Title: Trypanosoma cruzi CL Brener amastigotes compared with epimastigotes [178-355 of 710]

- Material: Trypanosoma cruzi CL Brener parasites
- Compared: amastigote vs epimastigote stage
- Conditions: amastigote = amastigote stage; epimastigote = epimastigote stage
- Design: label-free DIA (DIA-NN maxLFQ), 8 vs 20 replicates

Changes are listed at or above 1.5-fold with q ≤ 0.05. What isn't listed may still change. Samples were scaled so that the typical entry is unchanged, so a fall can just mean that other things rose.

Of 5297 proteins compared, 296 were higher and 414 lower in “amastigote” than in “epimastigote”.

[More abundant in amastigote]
- Tc00.1047053510091.100 – Uncharacterized protein [Q4DB89]: 7.4-fold
- Tc00.1047053504933.30 – Uncharacterized protein [Q4CRE8]: 7.3-fold
- Tc00.1047053506147.80 – Present in the outer mitochondrial membrane proteome 6 [Q4DT99]: 7.3-fold
- Tc00.1047053507787.140 – C3H1-type domain-containing protein [Q4DHR7]: 7.1-fold
- Tc00.1047053506625.120 – Uncharacterized protein [Q4DUC9]: 7.1-fold
- Tc00.1047053462545.9 – Dispersed gene family protein 1 (DGF-1), putative [Q4CL77]: 7-fold
- Tc00.1047053506835.90 – Dynein heavy chain region D6 P-loop domain-containing protein [Q4DGP6]: 7-fold
- Tc00.1047053506407.100 – Uncharacterized protein [Q4DCV3]: 6.9-fold
- Tc00.1047053511277.270 – C-CAP/cofactor C-like domain-containing protein [Q4E5G7]: 6.8-fold
- Tc00.1047053506211.150 – Polyprenyl synthase, putative [Q4DYK3]: 6.8-fold
- Tc00.1047053503751.10 – Uncharacterized protein [Q4CP26]: 6.8-fold
- Tc00.1047053504037.20 – AAA+ ATPase domain-containing protein [Q4CQ82]: 6.6-fold
- Tc00.1047053507089.170 – AB hydrolase-1 domain-containing protein [Q4DWM7]: 6.6-fold
- Tc00.1047053510431.240 – Trichohyalin [Q4DXX0]: 6.5-fold
- Tc00.1047053511807.190 – Uncharacterized protein [Q4E1C6]: 6.5-fold
- Tc00.1047053508525.60 – Ubiquitin-protein ligase [Q4D547]: 6.3-fold
- Tc00.1047053510167.10 – Phosphatidylinositol 3-kinase 2, putative [Q4CUM7]: 6.3-fold
- Tc00.1047053508577.70 – PH domain-containing protein [Q4DPC5]: 6.3-fold
- Tc00.1047053507951.150 – Guanine deaminase [Q4DUS4]: 6.3-fold
- Tc00.1047053506789.270 – C2HC/C3H-type domain-containing protein [Q4DZW2]: 6.1-fold
- Tc00.1047053509827.20 – Uncharacterized protein [Q4CP47]: 6.1-fold
- Tc00.1047053506883.90 – Uncharacterized protein [Q4D563]: 6-fold
- Tc00.1047053506925.200 – Uncharacterized protein [Q4E4M7]: 5.9-fold
- Tc00.1047053503479.40 – Flagellar attachment zone protein 1 conserved domain-containing protein [Q4D6Z3]: 5.9-fold
- Tc00.1047053511295.50 – Uncharacterized protein [Q4D7R8]: 5.8-fold
- Tc00.1047053511353.30 – Sugar phosphate transporter domain-containing protein [Q4CZN0]: 5.8-fold
- Tc00.1047053508153.230 – EF-hand domain-containing protein [Q4E667]: 5.8-fold
- Tc00.1047053511167.100 – Optic atrophy 3 protein (OPA3) [Q4DHC8]: 5.8-fold
- Tc00.1047053510331.10 – Trans-sialidase, putative [Q4CUZ0]: 5.7-fold
- Tc00.1047053510029.30 – CNH domain-containing protein [Q4CWE0]: 5.7-fold
- Tc00.1047053511527.82 – Uncharacterized protein [Q4D5J8]: 5.7-fold
- Tc00.1047053508647.110 – Archaic Translocase of outer membrane 14 kDa subunit [Q4DV52]: 5.7-fold
- Tc00.1047053510167.4 – Uncharacterized protein [Q4CUM8]: 5.5-fold
- Tc00.1047053510647.30 – Tryptophan--tRNA ligase, cytoplasmic [Q4CTS7]: 5.5-fold
- Tc00.1047053507077.50 – Double-stranded DNA-binding domain containing protein [Q4CW73]: 5.5-fold
- Tc00.1047053508831.140 – Surface antigen 2 (CA-2), putative [Q4DX15]: 5.5-fold
- Tc00.1047053509611.120 – Uncharacterized protein [Q4DK94]: 5.4-fold
- Tc00.1047053511037.40 – PSP1 C-terminal domain-containing protein [Q4CVP9]: 5.3-fold
- Tc00.1047053509601.110 – STAS domain-containing protein [Q4DK74]: 5.2-fold
- Tc00.1047053506715.50 – V-SNARE coiled-coil homology domain-containing protein [Q4CUR8]: 5.1-fold
- Tc00.1047053506625.100 – Uncharacterized protein [Q4DUD1]: 5.1-fold
- Tc00.1047053510149.80 – ABC transporter, putative [Q4DHQ7]: 5.1-fold
- Tc00.1047053508827.70 – 40S ribosomal protein S17, putative [Q4DK40]: 5-fold
- Tc00.1047053506715.40 – Ubiquitin-like domain-containing protein [Q4CUS0]: 5-fold
- Tc00.1047053511519.18 – Translation machinery associated TMA7 [Q4CLR3]: 5-fold
- Tc00.1047053504431.100 – Guanine deaminase [Q4D711]: 4.9-fold
- Tc00.1047053508601.100 – Uncharacterized protein [Q4DBQ1]: 4.9-fold
- Tc00.1047053511367.220 – NTF2 domain-containing protein [Q4DYH1]: 4.8-fold
- Tc00.1047053506129.30 – Trans-sialidase, putative [Q4DFT6]: 4.8-fold
- Tc00.1047053509471.10 – Leucine zipper transcription factor-like protein 1 [Q4CZH9]: 4.8-fold
- Tc00.1047053511429.30 – Treble clef zinc finger domain-containing protein [Q4CT74]: 4.8-fold
- Tc00.1047053507063.70 – Trans-sialidase, putative [Q4E026]: 4.7-fold
- Tc00.1047053508799.180 – CCHC-type domain-containing protein [Q4DZJ7]: 4.7-fold
- Tc00.1047053506893.80 – Glutaredoxin-like protein, putative [Q4D0D1]: 4.7-fold
- Tc00.1047053505843.40 – Ubiquitin-like modifier-activating enzyme 5 [Q4CVH0]: 4.7-fold
- Tc00.1047053506585.40 – Glucose-regulated protein 78, putative [Q4D620]: 4.6-fold
- Tc00.1047053511807.60 – Uncharacterized protein [Q4E1D9]: 4.6-fold
- Tc00.1047053511435.40 – Uncharacterized protein [Q4D2L5]: 4.6-fold
- Tc00.1047053507941.60 – Uncharacterized protein [Q4DEL9]: 4.4-fold
- Tc00.1047053425969.5 – Autophagy-related protein 27 [Q4CLH9]: 4.4-fold
- Tc00.1047053511407.30 – Uncharacterized protein [Q4D7W0]: 4.4-fold
- Tc00.1047053507587.24 – Dispersed gene family protein 1 (DGF-1), putative [Q4CT27]: 4.4-fold
- ALP1 – Actin, putative [Q4D1Q8]: 4.3-fold
- Tc00.1047053503603.20 – Uncharacterized protein [Q4CNE0]: 4.3-fold
- Tc00.1047053507297.30 – Metacaspase, putative [Q4CQ33]: 4.3-fold
- Tc00.1047053507011.90 – Uncharacterized protein [Q4DUA8]: 4.2-fold
- Tc00.1047053510143.90 – Uncharacterized protein [Q4DAS9]: 4.2-fold
- Tc00.1047053503521.10 – Uncharacterized protein [Q4D2A1]: 4.2-fold
- Tc00.1047053506825.190 – Uncharacterized protein [Q4DZE4]: 4.2-fold
- Tc00.1047053485683.10 – RNA-binding protein 42 (RNA-binding motif protein 42) [Q4CL38]: 4.2-fold
- Tc00.1047053503655.20 – Dispersed gene family protein 1 (DGF-1), putative [Q4D8Y4]: 4.1-fold
- Tc00.1047053510687.94 – Kinesin-like protein [Q4D9X8]: 4.1-fold
- Tc00.1047053504033.210 – Uncharacterized protein [Q4DR63]: 4.1-fold
- Tc00.1047053503897.70 – Uncharacterized protein [Q4DKN8]: 4.1-fold
- Tc00.1047053510593.10 – Uncharacterized protein [Q4CW92]: 4-fold
- Tc00.1047053506155.20 – VHS domain-containing protein [Q4DFG7]: 4-fold
- Tc00.1047053508909.200 – Uncharacterized protein [Q4E1K8]: 4-fold
- Tc00.1047053510725.99 – Chaperonin HSP60 mitochondrial, putative [Q4D3K7]: 4-fold
- Tc00.1047053506839.60 – Tyrosine specific protein phosphatase, putative [Q4DCU3]: 4-fold
- Tc00.1047053508547.170 – Leucine-rich repeat-containing protein 51 [Q4DRF0]: 4-fold
- Tc00.1047053510345.40 – Paraquat-inducible protein A [Q4CTL3]: 3.9-fold
- Tc00.1047053507073.30 – Uncharacterized protein [Q4CX81]: 3.9-fold
- Tc00.1047053511167.90 – 14-3-3 protein, putative [Q4DHC9]: 3.9-fold
- Tc00.1047053511367.70 – Dihydrolipoamide acetyltransferase, putative [Q4DYI5]: 3.9-fold
- Tc00.1047053507005.40 – Zinc finger protein, putative [Q4D2Q1]: 3.8-fold
- Tc00.1047053508899.90 – Uncharacterized protein [Q4DMP4]: 3.8-fold
- Tc00.1047053506481.20 – Uncharacterized protein [Q4CZY9]: 3.7-fold
- Tc00.1047053507775.10 – C3H1-type domain-containing protein [Q4CTV0]: 3.7-fold
- Tc00.1047053509167.160 – Uncharacterized protein [Q4DQQ1]: 3.7-fold

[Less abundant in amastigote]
- Tc00.1047053506579.10 – ABC transporter, putative [Q4DAY6]: 6.3-fold
- Tc00.1047053507711.200 – Uncharacterized protein [Q4DZQ8]: 6.2-fold
- Tc00.1047053510735.9 – Uncharacterized protein [Q4D3X3]: 6-fold
- Tc00.1047053506229.40 – Leucine-rich repeat protein, putative [Q4D4Q1]: 6-fold
- Tc00.1047053507053.40 – Uncharacterized protein [Q4DTK1]: 5.9-fold
- Tc00.1047053504157.90 – NEDD8-activating enzyme E1 regulatory subunit [Q4DGN0]: 5.9-fold
- Tc00.1047053510293.20 – Cytosolic factor SEC14, putative [Q4CXN2]: 5.8-fold
- Tc00.1047053509139.10 – Glycerate kinase [Q4CNI8]: 5.8-fold
- Tc00.1047053510889.221 – Glucose-6-phosphate isomerase [Q4E2M9]: 5.8-fold
- Tc00.1047053507709.90 – Delta(24(24(1)))-sterol reductase [Q4DIV5]: 5.7-fold
- Tc00.1047053503521.50 – UTP--glucose-1-phosphate uridylyltransferase [Q4D297]: 5.7-fold
- Tc00.1047053506513.110 – Peptidase T, putative [Q4DPI6]: 5.6-fold
- Tc00.1047053510431.10 – Isopentenyl-diphosphate delta-isomerase, putative [Q4DXZ1]: 5.6-fold
- Tc00.1047053511867.100 – Uncharacterized protein [Q4DKQ6]: 5.6-fold
- Tc00.1047053508001.70 – Retrotransposon hot spot (RHS) protein, putative [Q4DGG7]: 5.5-fold
- Tc00.1047053508257.220 – Expression site-associated gene (ESAG-like) protein, putative [Q4DX35]: 5.4-fold
- Tc00.1047053508909.339 – Uncharacterized protein [Q4E1J7]: 5.4-fold
- Tc00.1047053506229.20 – Uncharacterized protein [Q4D4Q3]: 5.4-fold
- Tc00.1047053504153.140 – Aminopeptidase, putative [Q4E2R9]: 5.3-fold
- Tc00.1047053510437.40 – Malate dehydrogenase [Q4D123]: 5.3-fold
- Tc00.1047053506871.180 – AAA domain-containing protein [Q4DNJ7]: 5.3-fold
- Tc00.1047053506721.30 – Calpain-like cysteine peptidase, putative [Q4D6J0]: 5.2-fold
- Tc00.1047053511367.210 – Ubiquitin-conjugating enzyme variant Kua homologue, putative [Q4DYH2]: 5.2-fold
- Tc00.1047053504153.360 – Succinyl-CoA:3-ketoacid-coenzyme A transferase [Q4E2P8]: 5.2-fold
- Tc00.1047053511249.20 – ADP/ATP translocase, putative [Q4DDY7]: 5.1-fold
- Tc00.1047053510407.90 – Serine hydroxymethyltransferase [Q4D7D8]: 5-fold
- Tc00.1047053503823.70 – Uncharacterized protein [Q4DLH4]: 5-fold
- Tc00.1047053511761.60 – Phosphoribulokinase/uridine kinase domain-containing protein [Q4D8E8]: 5-fold
- Tc00.1047053509985.60 – Nicastrin [Q4CZS8]: 4.9-fold
- Tc00.1047053506529.430 – Alanine aminotransferase, putative [Q4E5N8]: 4.9-fold
- Tc00.1047053510329.10 – Uncharacterized protein [Q4E3L2]: 4.9-fold
- Tc00.1047053511817.40 – NADH-cytochrome b5 reductase [Q4DYC3]: 4.9-fold
- Tc00.1047053510351.90 – Dihydrolipoamide acetyltransferase component of pyruvate dehydrogenase complex [Q4D8Z1]: 4.7-fold
- Tc00.1047053509693.40 – DUF4833 domain-containing protein [Q4DRC7]: 4.7-fold
- Tc00.1047053511391.170 – Uncharacterized protein [Q4DU58]: 4.7-fold
- Tc00.1047053509173.9 – Abnormal spindle-like microcephaly-associated protein ASH domain-containing protein [Q4CMW8]: 4.7-fold
- Tc00.1047053504741.160 – Ribosomal protein L11, putative [Q4DTS8]: 4.7-fold
- Tc00.1047053511693.50 – ATP-grasp domain-containing protein [Q4DG55]: 4.7-fold
- Tc00.1047053507795.10 – Membrane associated protein, putative [Q4D094]: 4.6-fold
- Tc00.1047053507681.210 – Uncharacterized protein [Q4DW33]: 4.6-fold
- Tc00.1047053511047.40 – NADH-cytochrome b5 reductase [Q4D0C0]: 4.6-fold
- Tc00.1047053510187.290 – RNA helicase [Q4E4C2]: 4.5-fold
- Tc00.1047053507483.20 – EF-hand protein 5, putative [Q4D140]: 4.5-fold
- Tc00.1047053507941.80 – Uncharacterized protein [Q4DEL7]: 4.5-fold
- Tc00.1047053507669.70 – Dynein intermediate chain, putative [Q4DRW6]: 4.5-fold
- Tc00.1047053508325.160 – Retrotransposon hot spot (RHS) protein, putative [Q4E0I0]: 4.5-fold
- Tc00.1047053508799.140 – Transcription modulator/accessory protein, putative [Q4DZK1]: 4.5-fold
- Tc00.1047053508209.130 – Cilia- and flagella-associated protein 61 N-terminal domain-containing protein [Q4DFA7]: 4.4-fold
- Tc00.1047053507009.130 – Integral membrane bound transporter domain-containing protein [Q4DC00]: 4.4-fold
- Tc00.1047053506637.20 – Uncharacterized protein [Q4DD06]: 4.3-fold
- Tc00.1047053508799.120 – Amino acid permease/transporter, putative [Q4DZK3]: 4.3-fold
- Tc00.1047053506829.110 – Fatty acyl CoA synthetase 2, putative [Q4DD91]: 4.3-fold
- Tc00.1047053508879.30 – Dynein heavy chain, putative [Q4DXF3]: 4.3-fold
- Tc00.1047053507537.30 – cysteine--tRNA ligase [Q4CUZ9]: 4.3-fold
- Tc00.1047053510313.20 – Uncharacterized protein [Q4CLT8]: 4.3-fold
- Tc00.1047053509799.140 – L-2-hydroxyglutarate dehydrogenase, mitochondrial [Q4DII7]: 4.2-fold
- Tc00.1047053511465.10 – Proteasome activator protein PA26, putative [Q4CPR5]: 4.2-fold
- Tc00.1047053507681.200 – Serine carboxypeptidase S28, putative [Q4DW34]: 4.2-fold
- Tc00.1047053511927.30 – Uncharacterized protein [Q4CMT7]: 4.2-fold
- Tc00.1047053508881.50 – Uncharacterized protein [Q4DMI1]: 4.2-fold
- Tc00.1047053507787.100 – Glutamate--cysteine ligase [Q4DHS1]: 4.1-fold
- Tc00.1047053443397.9 – NADH-cytochrome b5 reductase, putative [Q4CKI1]: 4.1-fold
- Tc00.1047053506295.160 – 3-methyl-2-oxobutanoate dehydrogenase (2-methylpropanoyl-transferring) [Q4DEQ0]: 4.1-fold
- Tc00.1047053509719.40 – Cytochrome P450, putative [Q4D7J7]: 4.1-fold
- Tc00.1047053503713.30 – 6-phosphogluconolactonase [Q4CQS1]: 4.1-fold
- Tc00.1047053507167.20 – Retrotransposon hot spot (RHS) protein, putative [Q4DYW4]: 4.1-fold
- Tc00.1047053509335.10 – Retrotransposon hot spot (RHS) protein, putative [Q4CQB8]: 4.1-fold
- Tc00.1047053505763.10 – Proton motive ATPase 1, putative [Q4CQ53]: 4-fold
- Tc00.1047053510089.190 – Cilia- and flagella-associated protein 251 [Q4DQZ3]: 4-fold
- EIF6 – Eukaryotic translation initiation factor 6 [Q4E097]: 4-fold
- Tc00.1047053506853.50 – 2-oxoisovalerate dehydrogenase subunit alpha [Q4D184]: 4-fold
- Tc00.1047053507715.10 – D-alanyl-glycyl endopeptidase-like protein, putative [Q4DEC6]: 4-fold
- Tc00.1047053510691.80 – START domain-containing protein [Q4D1K6]: 4-fold
- Tc00.1047053506529.360 – Cytochrome C oxidase subunit IV, putative [Q4E5P5]: 4-fold
- Tc00.1047053510819.4 – cytochrome-b5 reductase [Q4DEP6]: 4-fold
- Tc00.1047053508547.40 – Uncharacterized protein [Q4DRG2]: 3.9-fold
- Tc00.1047053508257.180 – Uncharacterized protein [Q4DX40]: 3.9-fold
- Tc00.1047053448567.9 – Dynein heavy chain, putative [Q4CKP9]: 3.9-fold
- Tc00.1047053509747.10 – Uncharacterized protein [Q4DD82]: 3.8-fold
- Tc00.1047053510287.10 – Dynein light chain [Q4CU79]: 3.8-fold
- Tc00.1047053506857.20 – Pyrroline-5-carboxylate reductase [Q4D9J8]: 3.8-fold
- Tc00.1047053507057.10 – Large ribosomal subunit protein uL15/eL18 domain-containing protein [Q4CWZ3]: 3.8-fold
- Tc00.1047053511865.90 – Dynein heavy chain, putative [Q4D3Z5]: 3.8-fold
- Tc00.1047053506691.14 – ATP-dependent DEAD/H RNA helicase, putative [Q4D976]: 3.8-fold
- Tc00.1047053509239.10 – Fatty acid desaturase, putative [Q4CKQ6]: 3.8-fold
- Tc00.1047053508647.220 – Mitochondrial RNA binding protein 1 [Q4DV41]: 3.7-fold
- Tc00.1047053510099.120 – D-isomer specific 2-hydroxyacid dehydrogenase-protein, putative [Q4DAE1]: 3.7-fold
- Tc00.1047053510649.24 – Membrane associated protein, putative [Q4CR38]: 3.7-fold
- Tc00.1047053506757.10 – Phospholipid:diacylglycerol acyltransferase, putative [Q4DQA6]: 3.7-fold